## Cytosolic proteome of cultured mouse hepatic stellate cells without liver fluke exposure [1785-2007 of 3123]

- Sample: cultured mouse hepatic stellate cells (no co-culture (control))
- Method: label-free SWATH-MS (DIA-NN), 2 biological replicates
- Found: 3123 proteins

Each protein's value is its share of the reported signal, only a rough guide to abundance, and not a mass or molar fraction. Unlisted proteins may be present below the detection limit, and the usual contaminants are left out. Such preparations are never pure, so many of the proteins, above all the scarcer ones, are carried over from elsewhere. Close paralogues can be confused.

{"Gene name": "Prl2c2/Prl2c3", "Amount (ppm)": 20, "Found in": "1/2", "Annotated in": "secreted and endoplasmic reticulum"}
{"Gene name": "Exosc5", "Amount (ppm)": 20, "Found in": "1/2", "Annotated in": "nucleus and nucleolus"}
{"Gene name": "Ahsa2", "Amount (ppm)": 20, "Found in": "2/2", "Annotated in": ""}
{"Gene name": "Ccar2", "Amount (ppm)": 20, "Found in": "1/2", "Annotated in": "nucleus and cytoplasm"}
{"Gene name": "Nup54", "Amount (ppm)": 20, "Found in": "1/2", "Annotated in": "nucleus and nuclear pore complex"}
{"Gene name": "Ncbp1", "Amount (ppm)": 20, "Found in": "1/2", "Annotated in": "nucleus and cytoplasm"}
{"Gene name": "Nckap1", "Amount (ppm)": 20, "Found in": "1/2", "Annotated in": "cell membrane and cell projection"}
{"Gene name": "Vapa", "Amount (ppm)": 20, "Found in": "1/2", "Annotated in": "endoplasmic reticulum and cell membrane"}
{"Gene name": "Thumpd3", "Amount (ppm)": 20, "Found in": "1/2", "Annotated in": "cytoplasm"}
{"Gene name": "Cox6c", "Amount (ppm)": 20, "Found in": "1/2", "Annotated in": "mitochondrion"}
{"Gene name": "Crkl", "Amount (ppm)": 20, "Found in": "1/2", "Annotated in": ""}
{"Gene name": "Surf4", "Amount (ppm)": 20, "Found in": "1/2", "Annotated in": "endoplasmic reticulum and Golgi"}
{"Gene name": "Ncstn", "Amount (ppm)": 20, "Found in": "1/2", "Annotated in": "membrane and cytoplasmic vesicle membrane"}
{"Gene name": "transcript=maker-scaffold10x_43_pilon-augustus-gene-0.69-mRNA-1", "Amount (ppm)": 20, "Found in": "1/2", "Annotated in": ""}
{"Gene name": "Cnpy4", "Amount (ppm)": 20, "Found in": "1/2", "Annotated in": "secreted"}
{"Gene name": "Sh3pxd2a", "Amount (ppm)": 20, "Found in": "2/2", "Annotated in": "cytoplasm and cell projection"}
{"Gene name": "Smap1", "Amount (ppm)": 20, "Found in": "1/2", "Annotated in": "cell membrane"}
{"Gene name": "Dnajc10", "Amount (ppm)": 20, "Found in": "1/2", "Annotated in": "endoplasmic reticulum"}
{"Gene name": "Capn1", "Amount (ppm)": 20, "Found in": "1/2", "Annotated in": "cytoplasm and cell membrane"}
{"Gene name": "Nudt5", "Amount (ppm)": 20, "Found in": "1/2", "Annotated in": "nucleus"}
{"Gene name": "Pkn1", "Amount (ppm)": 20, "Found in": "1/2", "Annotated in": "cytoplasm and nucleus"}
{"Gene name": "Ufm1", "Amount (ppm)": 20, "Found in": "1/2", "Annotated in": "nucleus and cytoplasm"}
{"Gene name": "Eps15", "Amount (ppm)": 20, "Found in": "1/2", "Annotated in": "cytoplasm and cell membrane"}
{"Gene name": "Cks1b", "Amount (ppm)": 20, "Found in": "1/2", "Annotated in": ""}
{"Gene name": "Aldh16a1", "Amount (ppm)": 20, "Found in": "1/2", "Annotated in": ""}
{"Gene name": "Nemf", "Amount (ppm)": 20, "Found in": "1/2", "Annotated in": "cytoplasm and cytosol"}
{"Gene name": "Igsf8", "Amount (ppm)": 20, "Found in": "1/2", "Annotated in": "cell membrane"}
{"Gene name": "Klc1", "Amount (ppm)": 20, "Found in": "1/2", "Annotated in": "cell projection and growth cone"}
{"Gene name": "Rida", "Amount (ppm)": 20, "Found in": "2/2", "Annotated in": "cytoplasm and nucleus"}
{"Gene name": "Gtf2i", "Amount (ppm)": 20, "Found in": "1/2", "Annotated in": "cytoplasm and nucleus"}
{"Gene name": "Cryab", "Amount (ppm)": 20, "Found in": "1/2", "Annotated in": "cytoplasm and cytosol"}
{"Gene name": "Coasy", "Amount (ppm)": 20, "Found in": "1/2", "Annotated in": "cytoplasm and mitochondrion"}
{"Gene name": "Chaf1b", "Amount (ppm)": 20, "Found in": "1/2", "Annotated in": "nucleus and cytoplasm"}
{"Gene name": "Bccip", "Amount (ppm)": 20, "Found in": "1/2", "Annotated in": "nucleus and cytoplasm"}
{"Gene name": "Cep170", "Amount (ppm)": 20, "Found in": "1/2", "Annotated in": "cytoplasm and cytoskeleton"}
{"Gene name": "Pkhd1l1", "Amount (ppm)": 20, "Found in": "1/2", "Annotated in": "membrane and cell projection"}
{"Gene name": "Rfc2", "Amount (ppm)": 20, "Found in": "1/2", "Annotated in": "nucleus"}
{"Gene name": "Snx27", "Amount (ppm)": 20, "Found in": "1/2", "Annotated in": "early endosome membrane and cytoplasm"}
{"Gene name": "Gins4", "Amount (ppm)": 20, "Found in": "1/2", "Annotated in": "nucleus and chromosome"}
{"Gene name": "Polr2h", "Amount (ppm)": 20, "Found in": "1/2", "Annotated in": "nucleus and nucleolus"}
{"Gene name": "Smarca5", "Amount (ppm)": 20, "Found in": "1/2", "Annotated in": "nucleus and chromosome"}
{"Gene name": "Lgals9", "Amount (ppm)": 20, "Found in": "1/2", "Annotated in": "cytoplasm and nucleus"}
{"Gene name": "Prpf38a", "Amount (ppm)": 19, "Found in": "1/2", "Annotated in": "nucleus"}
{"Gene name": "Ankfy1", "Amount (ppm)": 19, "Found in": "1/2", "Annotated in": "cytoplasm and endosome membrane"}
{"Gene name": "Eps15l1", "Amount (ppm)": 19, "Found in": "1/2", "Annotated in": "cell membrane and nucleus"}
{"Gene name": "Elp2", "Amount (ppm)": 19, "Found in": "1/2", "Annotated in": "cytoplasm and nucleus"}
{"Gene name": "Hectd1", "Amount (ppm)": 19, "Found in": "1/2", "Annotated in": ""}
{"Gene name": "Ik", "Amount (ppm)": 19, "Found in": "1/2", "Annotated in": "nucleus and nucleoplasm"}
{"Gene name": "Tacc3", "Amount (ppm)": 19, "Found in": "1/2", "Annotated in": "cytoplasm and cytoskeleton"}
{"Gene name": "Setd3", "Amount (ppm)": 19, "Found in": "1/2", "Annotated in": "cytoplasm and nucleus"}
{"Gene name": "Nup155", "Amount (ppm)": 19, "Found in": "1/2", "Annotated in": "nucleus and nuclear pore complex"}
{"Gene name": "Nup107", "Amount (ppm)": 19, "Found in": "1/2", "Annotated in": "nucleus and nuclear pore complex"}
{"Gene name": "App", "Amount (ppm)": 19, "Found in": "1/2", "Annotated in": "cell membrane and membrane"}
{"Gene name": "Tle3", "Amount (ppm)": 19, "Found in": "1/2", "Annotated in": "nucleus"}
{"Gene name": "Numa1", "Amount (ppm)": 19, "Found in": "1/2", "Annotated in": "nucleus and nucleoplasm"}
{"Gene name": "Q91V76", "Amount (ppm)": 19, "Found in": "1/2", "Annotated in": "nucleus and cytoplasm"}
{"Gene name": "Zc3hav1", "Amount (ppm)": 19, "Found in": "1/2", "Annotated in": "cytoplasm and nucleus"}
{"Gene name": "Aco1", "Amount (ppm)": 19, "Found in": "1/2", "Annotated in": "cytoplasm and cytosol"}
{"Gene name": "Nudt9", "Amount (ppm)": 19, "Found in": "1/2", "Annotated in": "mitochondrion"}
{"Gene name": "Utrn", "Amount (ppm)": 19, "Found in": "1/2", "Annotated in": ""}
{"Gene name": "Exosc8", "Amount (ppm)": 19, "Found in": "1/2", "Annotated in": "cytoplasm and nucleus"}
{"Gene name": "Acap2", "Amount (ppm)": 19, "Found in": "1/2", "Annotated in": "endosome membrane and cell membrane"}
{"Gene name": "Nt5dc2", "Amount (ppm)": 19, "Found in": "1/2", "Annotated in": ""}
{"Gene name": "Rnf213", "Amount (ppm)": 19, "Found in": "1/2", "Annotated in": "cytoplasm and cytosol"}
{"Gene name": "Gnai2", "Amount (ppm)": 19, "Found in": "1/2", "Annotated in": "cytoplasm and cytoskeleton"}
{"Gene name": "Gyg1", "Amount (ppm)": 19, "Found in": "1/2", "Annotated in": "cytoplasm and nucleus"}
{"Gene name": "Poglut2", "Amount (ppm)": 19, "Found in": "1/2", "Annotated in": "endoplasmic reticulum"}
{"Gene name": "Rnf2", "Amount (ppm)": 19, "Found in": "1/2", "Annotated in": "nucleus and cytoplasm"}
{"Gene name": "Rprd1b", "Amount (ppm)": 19, "Found in": "1/2", "Annotated in": "nucleus"}
{"Gene name": "Cmtr1", "Amount (ppm)": 19, "Found in": "1/2", "Annotated in": "nucleus"}
{"Gene name": "Ap2a1", "Amount (ppm)": 19, "Found in": "1/2", "Annotated in": "cell membrane and membrane"}
{"Gene name": "Znf622", "Amount (ppm)": 19, "Found in": "1/2", "Annotated in": "cytoplasm and nucleus"}
{"Gene name": "Tcaf2", "Amount (ppm)": 19, "Found in": "1/2", "Annotated in": "cell membrane"}
{"Gene name": "Hadhb", "Amount (ppm)": 19, "Found in": "1/2", "Annotated in": "mitochondrion and endoplasmic reticulum"}
{"Gene name": "Cpt2", "Amount (ppm)": 19, "Found in": "1/2", "Annotated in": "mitochondrion"}
{"Gene name": "Tor1aip2", "Amount (ppm)": 19, "Found in": "1/2", "Annotated in": "endoplasmic reticulum and nucleus"}
{"Gene name": "Ap1g1", "Amount (ppm)": 19, "Found in": "1/2", "Annotated in": "Golgi and cytoplasmic vesicle"}
{"Gene name": "Snrpb2", "Amount (ppm)": 19, "Found in": "1/2", "Annotated in": "nucleus"}
{"Gene name": "Scrn2", "Amount (ppm)": 19, "Found in": "1/2", "Annotated in": ""}
{"Gene name": "Pold1", "Amount (ppm)": 19, "Found in": "1/2", "Annotated in": "nucleus"}
{"Gene name": "Trappc4", "Amount (ppm)": 19, "Found in": "1/2", "Annotated in": "postsynaptic cell membrane and Golgi"}
{"Gene name": "Hspa13", "Amount (ppm)": 19, "Found in": "1/2", "Annotated in": "microsome and endoplasmic reticulum"}
{"Gene name": "Wdr6", "Amount (ppm)": 19, "Found in": "1/2", "Annotated in": "cytoplasm"}
{"Gene name": "Ist1", "Amount (ppm)": 19, "Found in": "1/2", "Annotated in": "cytoplasmic vesicle and cytoplasm"}
{"Gene name": "Ccdc43", "Amount (ppm)": 19, "Found in": "1/2", "Annotated in": ""}
{"Gene name": "Vcpip1", "Amount (ppm)": 19, "Found in": "1/2", "Annotated in": "nucleus and cytoplasm"}
{"Gene name": "Srsf4", "Amount (ppm)": 19, "Found in": "1/2", "Annotated in": "nucleus"}
{"Gene name": "Polr1a", "Amount (ppm)": 18, "Found in": "1/2", "Annotated in": "nucleus and nucleolus"}
{"Gene name": "Ppp6c", "Amount (ppm)": 18, "Found in": "1/2", "Annotated in": "mitochondrion and cytoplasm"}
{"Gene name": "Zcchc8", "Amount (ppm)": 18, "Found in": "1/2", "Annotated in": "nucleus and nucleoplasm"}
{"Gene name": "Cnpy3", "Amount (ppm)": 18, "Found in": "1/2", "Annotated in": "endoplasmic reticulum"}
{"Gene name": "Snap23", "Amount (ppm)": 18, "Found in": "1/2", "Annotated in": "cell membrane and synapse"}
{"Gene name": "Poglut1", "Amount (ppm)": 18, "Found in": "1/2", "Annotated in": "endoplasmic reticulum"}
{"Gene name": "Gtpbp1", "Amount (ppm)": 18, "Found in": "1/2", "Annotated in": "cytoplasm"}
{"Gene name": "Rbm12", "Amount (ppm)": 18, "Found in": "1/2", "Annotated in": "nucleus"}
{"Gene name": "Cavin3", "Amount (ppm)": 18, "Found in": "1/2", "Annotated in": "cytoplasm and cytosol"}
{"Gene name": "Nagk", "Amount (ppm)": 18, "Found in": "1/2", "Annotated in": ""}
{"Gene name": "Arsa", "Amount (ppm)": 18, "Found in": "1/2", "Annotated in": "endoplasmic reticulum and lysosome"}
{"Gene name": "Tssc4", "Amount (ppm)": 18, "Found in": "1/2", "Annotated in": "nucleus and cytoplasm"}
{"Gene name": "Papss2", "Amount (ppm)": 18, "Found in": "1/2", "Annotated in": ""}
{"Gene name": "Dctn6", "Amount (ppm)": 18, "Found in": "1/2", "Annotated in": "cytoplasm and cytoskeleton"}
{"Gene name": "Las1l", "Amount (ppm)": 18, "Found in": "1/2", "Annotated in": "nucleus and nucleolus"}
{"Gene name": "Appl1", "Amount (ppm)": 18, "Found in": "1/2", "Annotated in": "early endosome membrane and nucleus"}
{"Gene name": "Aarsd1", "Amount (ppm)": 18, "Found in": "1/2", "Annotated in": "cytoplasm"}
{"Gene name": "Fip1l1", "Amount (ppm)": 18, "Found in": "1/2", "Annotated in": "nucleus"}
{"Gene name": "Setd7", "Amount (ppm)": 18, "Found in": "1/2", "Annotated in": "nucleus and chromosome"}
{"Gene name": "Gnas", "Amount (ppm)": 18, "Found in": "1/2", "Annotated in": "cell membrane"}
{"Gene name": "Aebp1", "Amount (ppm)": 18, "Found in": "1/2", "Annotated in": "secreted and cytoplasm"}
{"Gene name": "Trim56", "Amount (ppm)": 18, "Found in": "1/2", "Annotated in": "cytoplasm"}
{"Gene name": "Plod2", "Amount (ppm)": 18, "Found in": "1/2", "Annotated in": "rough endoplasmic reticulum membrane"}
{"Gene name": "Faf1", "Amount (ppm)": 18, "Found in": "1/2", "Annotated in": "nucleus"}
{"Gene name": "Rbm5", "Amount (ppm)": 18, "Found in": "1/2", "Annotated in": "nucleus"}
{"Gene name": "Trappc8", "Amount (ppm)": 18, "Found in": "1/2", "Annotated in": ""}
{"Gene name": "Pmpca", "Amount (ppm)": 18, "Found in": "1/2", "Annotated in": "mitochondrion"}
{"Gene name": "Klc2", "Amount (ppm)": 18, "Found in": "1/2", "Annotated in": "cytoplasm and cytoskeleton"}
{"Gene name": "Atp1b1", "Amount (ppm)": 18, "Found in": "1/2", "Annotated in": "cell membrane and apical cell membrane"}
{"Gene name": "Igbp1", "Amount (ppm)": 18, "Found in": "1/2", "Annotated in": "cytoplasm"}
{"Gene name": "Diablo", "Amount (ppm)": 18, "Found in": "1/2", "Annotated in": "mitochondrion and cytoplasm"}
{"Gene name": "Babam1", "Amount (ppm)": 18, "Found in": "1/2", "Annotated in": "cytoplasm and nucleus"}
{"Gene name": "Tkfc", "Amount (ppm)": 18, "Found in": "1/2", "Annotated in": ""}
{"Gene name": "Raver1", "Amount (ppm)": 18, "Found in": "1/2", "Annotated in": "nucleus and cytoplasm"}
{"Gene name": "Lgalsl", "Amount (ppm)": 18, "Found in": "1/2", "Annotated in": ""}
{"Gene name": "Mfge8", "Amount (ppm)": 18, "Found in": "1/2", "Annotated in": "membrane and secreted"}
{"Gene name": "Ube2o", "Amount (ppm)": 18, "Found in": "1/2", "Annotated in": "cytoplasm and nucleus"}
{"Gene name": "Qrich1", "Amount (ppm)": 18, "Found in": "1/2", "Annotated in": "nucleus and cytoplasm"}
{"Gene name": "Ascc3", "Amount (ppm)": 18, "Found in": "1/2", "Annotated in": "nucleus and cytoplasm"}
{"Gene name": "Bcas2", "Amount (ppm)": 18, "Found in": "1/2", "Annotated in": "nucleus and nucleolus"}
{"Gene name": "Ncapg", "Amount (ppm)": 18, "Found in": "1/2", "Annotated in": ""}
{"Gene name": "Hnrnpll", "Amount (ppm)": 18, "Found in": "1/2", "Annotated in": ""}
{"Gene name": "Gfer", "Amount (ppm)": 18, "Found in": "1/2", "Annotated in": "mitochondrion"}
{"Gene name": "Phb2", "Amount (ppm)": 18, "Found in": "1/2", "Annotated in": "mitochondrion and cytoplasm"}
{"Gene name": "Grb10", "Amount (ppm)": 18, "Found in": "1/2", "Annotated in": "cytoplasm"}
{"Gene name": "Pggt1b", "Amount (ppm)": 18, "Found in": "1/2", "Annotated in": ""}
{"Gene name": "Ltv1", "Amount (ppm)": 17, "Found in": "1/2", "Annotated in": ""}
{"Gene name": "Mbd3", "Amount (ppm)": 17, "Found in": "1/2", "Annotated in": "nucleus and chromosome"}
{"Gene name": "Napa", "Amount (ppm)": 17, "Found in": "1/2", "Annotated in": "cell membrane"}
{"Gene name": "Ciao2b", "Amount (ppm)": 17, "Found in": "1/2", "Annotated in": "nucleus and cytoplasm"}
{"Gene name": "Stxbp2", "Amount (ppm)": 17, "Found in": "1/2", "Annotated in": ""}
{"Gene name": "RtcA", "Amount (ppm)": 17, "Found in": "1/2", "Annotated in": "nucleus and nucleoplasm"}
{"Gene name": "Erh", "Amount (ppm)": 17, "Found in": "1/2", "Annotated in": "nucleus"}
{"Gene name": "Nmt2", "Amount (ppm)": 17, "Found in": "1/2", "Annotated in": "cytoplasm and membrane"}
{"Gene name": "Gak", "Amount (ppm)": 17, "Found in": "1/2", "Annotated in": "cytoplasm and perinuclear region"}
{"Gene name": "Mea1", "Amount (ppm)": 17, "Found in": "1/2", "Annotated in": ""}
{"Gene name": "Prpf40a", "Amount (ppm)": 17, "Found in": "1/2", "Annotated in": "nucleus"}
{"Gene name": "Mapk14", "Amount (ppm)": 17, "Found in": "1/2", "Annotated in": "cytoplasm and nucleus"}
{"Gene name": "Plxnb2", "Amount (ppm)": 17, "Found in": "1/2", "Annotated in": "cell membrane"}
{"Gene name": "Map2k2", "Amount (ppm)": 17, "Found in": "1/2", "Annotated in": "cytoplasm and membrane"}
{"Gene name": "Mccc1", "Amount (ppm)": 17, "Found in": "1/2", "Annotated in": "mitochondrion"}
{"Gene name": "Nup98", "Amount (ppm)": 17, "Found in": "1/2", "Annotated in": "nucleus and nuclear pore complex"}
{"Gene name": "Dennd10", "Amount (ppm)": 17, "Found in": "1/2", "Annotated in": "late endosome"}
{"Gene name": "Peg3", "Amount (ppm)": 17, "Found in": "1/2", "Annotated in": "nucleus and cytoplasm"}
{"Gene name": "Hsd17b10", "Amount (ppm)": 17, "Found in": "1/2", "Annotated in": "mitochondrion"}
{"Gene name": "Isoc1", "Amount (ppm)": 17, "Found in": "1/2", "Annotated in": ""}
{"Gene name": "Dock7", "Amount (ppm)": 17, "Found in": "1/2", "Annotated in": "cell projection and axon"}
{"Gene name": "Matr3", "Amount (ppm)": 17, "Found in": "1/2", "Annotated in": "nucleus"}
{"Gene name": "Rpn1", "Amount (ppm)": 17, "Found in": "1/2", "Annotated in": "endoplasmic reticulum"}
{"Gene name": "Ddr2", "Amount (ppm)": 17, "Found in": "1/2", "Annotated in": "cell membrane"}
{"Gene name": "Pfkm", "Amount (ppm)": 17, "Found in": "1/2", "Annotated in": "cytoplasm and cell projection"}
{"Gene name": "Ipo11", "Amount (ppm)": 17, "Found in": "1/2", "Annotated in": "cytoplasm and nucleus"}
{"Gene name": "Cpsf6", "Amount (ppm)": 17, "Found in": "1/2", "Annotated in": "nucleus and nucleoplasm"}
{"Gene name": "Lss", "Amount (ppm)": 17, "Found in": "2/2", "Annotated in": "endoplasmic reticulum"}
{"Gene name": "Me2", "Amount (ppm)": 17, "Found in": "1/2", "Annotated in": "mitochondrion"}
{"Gene name": "Fah", "Amount (ppm)": 17, "Found in": "1/2", "Annotated in": ""}
{"Gene name": "Rrp12", "Amount (ppm)": 17, "Found in": "1/2", "Annotated in": "nucleus and nucleolus"}
{"Gene name": "Timp1", "Amount (ppm)": 17, "Found in": "1/2", "Annotated in": "secreted"}
{"Gene name": "Tra2b", "Amount (ppm)": 17, "Found in": "1/2", "Annotated in": "nucleus"}
{"Gene name": "Timeless", "Amount (ppm)": 17, "Found in": "1/2", "Annotated in": "nucleus and chromosome"}
{"Gene name": "Tyms", "Amount (ppm)": 17, "Found in": "1/2", "Annotated in": "nucleus and cytoplasm"}
{"Gene name": "Vapb", "Amount (ppm)": 17, "Found in": "1/2", "Annotated in": "endoplasmic reticulum"}
{"Gene name": "Pitrm1", "Amount (ppm)": 17, "Found in": "1/2", "Annotated in": "mitochondrion"}
{"Gene name": "Trip12", "Amount (ppm)": 17, "Found in": "1/2", "Annotated in": "nucleus and nucleoplasm"}
{"Gene name": "P3h4", "Amount (ppm)": 17, "Found in": "1/2", "Annotated in": "endoplasmic reticulum"}
{"Gene name": "Cox5a", "Amount (ppm)": 17, "Found in": "1/2", "Annotated in": "mitochondrion"}
{"Gene name": "Impdh1", "Amount (ppm)": 16, "Found in": "1/2", "Annotated in": "cytoplasm and nucleus"}
{"Gene name": "Rab6a", "Amount (ppm)": 16, "Found in": "1/2", "Annotated in": "Golgi and cytoplasmic vesicle"}
{"Gene name": "Srpk1", "Amount (ppm)": 16, "Found in": "1/2", "Annotated in": "cytoplasm and nucleus"}
{"Gene name": "Vamp8", "Amount (ppm)": 16, "Found in": "1/2", "Annotated in": "lysosome and late endosome membrane"}
{"Gene name": "Mon2", "Amount (ppm)": 16, "Found in": "1/2", "Annotated in": "early endosome membrane"}
{"Gene name": "Mettl16", "Amount (ppm)": 16, "Found in": "1/2", "Annotated in": "nucleus and cytoplasm"}
{"Gene name": "Cyp51a1", "Amount (ppm)": 16, "Found in": "1/2", "Annotated in": "endoplasmic reticulum and microsome membrane"}
{"Gene name": "Sntb2", "Amount (ppm)": 16, "Found in": "1/2", "Annotated in": "membrane and cytoplasmic vesicle"}
{"Gene name": "Ate1", "Amount (ppm)": 16, "Found in": "1/2", "Annotated in": "nucleus and cytoplasm"}
{"Gene name": "Ube2e1/Ube2e3/Ube2e2", "Amount (ppm)": 16, "Found in": "1/2", "Annotated in": "nucleus"}
{"Gene name": "Lsm2", "Amount (ppm)": 16, "Found in": "1/2", "Annotated in": "nucleus"}
{"Gene name": "Tut1", "Amount (ppm)": 16, "Found in": "1/2", "Annotated in": "nucleus and nucleolus"}
{"Gene name": "Ash2l", "Amount (ppm)": 16, "Found in": "1/2", "Annotated in": "nucleus"}
{"Gene name": "Mpst", "Amount (ppm)": 16, "Found in": "1/2", "Annotated in": "cytoplasm and mitochondrion"}
{"Gene name": "Celf2", "Amount (ppm)": 16, "Found in": "1/2", "Annotated in": "nucleus and cytoplasm"}
{"Gene name": "Stn1", "Amount (ppm)": 16, "Found in": "1/2", "Annotated in": "nucleus and chromosome"}
{"Gene name": "Eif2b2", "Amount (ppm)": 16, "Found in": "1/2", "Annotated in": "cytoplasm and cytosol"}
{"Gene name": "Hnrnpul1", "Amount (ppm)": 16, "Found in": "1/2", "Annotated in": "nucleus"}
{"Gene name": "Snx4", "Amount (ppm)": 16, "Found in": "1/2", "Annotated in": "early endosome and early endosome membrane"}
{"Gene name": "Armc8", "Amount (ppm)": 16, "Found in": "1/2", "Annotated in": "nucleus and cytoplasm"}
{"Gene name": "Abcf3", "Amount (ppm)": 16, "Found in": "1/2", "Annotated in": ""}
{"Gene name": "Pmpcb", "Amount (ppm)": 16, "Found in": "1/2", "Annotated in": "mitochondrion"}
{"Gene name": "Irgq", "Amount (ppm)": 16, "Found in": "1/2", "Annotated in": "lysosome and cytoplasmic vesicle"}
{"Gene name": "Pdia5", "Amount (ppm)": 16, "Found in": "1/2", "Annotated in": "endoplasmic reticulum"}
{"Gene name": "Copz1", "Amount (ppm)": 16, "Found in": "1/2", "Annotated in": "cytoplasm and Golgi"}
{"Gene name": "Ppme1", "Amount (ppm)": 16, "Found in": "1/2", "Annotated in": ""}
{"Gene name": "Akr7a2", "Amount (ppm)": 16, "Found in": "1/2", "Annotated in": "mitochondrion and Golgi"}
{"Gene name": "Ppp5c", "Amount (ppm)": 16, "Found in": "1/2", "Annotated in": "nucleus and cytoplasm"}
{"Gene name": "Tnc", "Amount (ppm)": 16, "Found in": "1/2", "Annotated in": "secreted and extracellular space"}
{"Gene name": "Gmds", "Amount (ppm)": 16, "Found in": "1/2", "Annotated in": ""}
{"Gene name": "Snta1", "Amount (ppm)": 16, "Found in": "1/2", "Annotated in": "cell membrane and sarcolemma"}
{"Gene name": "Ubr5", "Amount (ppm)": 16, "Found in": "1/2", "Annotated in": "nucleus and cytoplasm"}
{"Gene name": "Crlf3", "Amount (ppm)": 16, "Found in": "1/2", "Annotated in": "cytoplasm"}
{"Gene name": "Nop14", "Amount (ppm)": 16, "Found in": "1/2", "Annotated in": "nucleus and nucleolus"}
{"Gene name": "Rsl1d1", "Amount (ppm)": 16, "Found in": "1/2", "Annotated in": "nucleus and nucleolus"}
{"Gene name": "P10404", "Amount (ppm)": 16, "Found in": "1/2", "Annotated in": "virion membrane and cell membrane"}
{"Gene name": "Eif4e2", "Amount (ppm)": 16, "Found in": "1/2", "Annotated in": "cytoplasm and p-body"}
{"Gene name": "Psmg2", "Amount (ppm)": 16, "Found in": "1/2", "Annotated in": "nucleus"}
{"Gene name": "Polr1b", "Amount (ppm)": 16, "Found in": "1/2", "Annotated in": "nucleus and nucleolus"}
{"Gene name": "Rab3gap2", "Amount (ppm)": 16, "Found in": "1/2", "Annotated in": "cytoplasm and endoplasmic reticulum"}
{"Gene name": "Lrpprc", "Amount (ppm)": 16, "Found in": "1/2", "Annotated in": "mitochondrion and nucleus"}
{"Gene name": "Ift22", "Amount (ppm)": 16, "Found in": "1/2", "Annotated in": "cell projection and cilium"}
{"Gene name": "Gga1", "Amount (ppm)": 16, "Found in": "1/2", "Annotated in": "Golgi and endosome membrane"}
{"Gene name": "Gclc", "Amount (ppm)": 16, "Found in": "1/2", "Annotated in": ""}
{"Gene name": "Zfr", "Amount (ppm)": 16, "Found in": "1/2", "Annotated in": "nucleus and cytoplasm"}
{"Gene name": "Clint1", "Amount (ppm)": 16, "Found in": "1/2", "Annotated in": "cytoplasm and perinuclear region"}
{"Gene name": "Rab18", "Amount (ppm)": 16, "Found in": "1/2", "Annotated in": "endoplasmic reticulum and Golgi"}
{"Gene name": "Nup153", "Amount (ppm)": 16, "Found in": "1/2", "Annotated in": "nucleus and nuclear pore complex"}
{"Gene name": "Cyrib", "Amount (ppm)": 16, "Found in": "1/2", "Annotated in": "membrane and mitochondrion"}
{"Gene name": "Elp4", "Amount (ppm)": 16, "Found in": "1/2", "Annotated in": "cytoplasm and nucleus"}